Title: TG O-22:1_16:0_18:1

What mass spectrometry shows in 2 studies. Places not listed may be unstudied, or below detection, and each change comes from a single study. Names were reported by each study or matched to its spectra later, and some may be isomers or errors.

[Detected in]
• HEK293 cells (Homo sapiens) — 1 study
• brown adipose tissue (Mus musculus) — 1 study
• small intestine (Mus musculus) — 1 study
• blood plasma (Mus musculus) — 1 study

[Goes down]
• liver of pregnant mice at gestational day 17; LPS (5 h) vs vehicle: 1.5× (n=7)